Title: CDC37 (Hsp90 co-chaperone Cdc37), Gallus gallus

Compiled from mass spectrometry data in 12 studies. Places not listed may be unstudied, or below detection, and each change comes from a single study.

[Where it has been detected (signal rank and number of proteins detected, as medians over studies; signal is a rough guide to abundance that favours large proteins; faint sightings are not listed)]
DT40 cells  rank 420 of 5100 (2 studies, 370 to 460)
chondrogenic micromass culture  rank 470 of 5900 (1 study)
brain  rank 500 of 6300 (1 study)
DF-1 cells  rank 400 of 2800 (1 study)
DF-1 cells (Gallus gallus with Infectious bursal disease virus)  rank 460 of 2900 (1 study)
midbrain  rank 740 of 5800 (1 study)
bursa of Fabricius (Gallus gallus with Reticuloendotheliosis virus)  rank 1100 of 5600 (1 study)
skeletal muscle  rank 540 of 1000 (1 study)
liver  rank 1000 of 3300 (2 studies, 570 to 1500)
embryonic fibroblasts  rank 870 of 2300 (1 study)
breast muscle  rank 830 of 1300 (1 study)
upper beak epithelium  rank 960 of 1500 (1 study)

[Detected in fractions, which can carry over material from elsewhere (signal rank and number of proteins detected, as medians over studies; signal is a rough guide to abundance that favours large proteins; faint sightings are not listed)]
DT40 cells, chromatin  rank 640 of 4200 (1 study)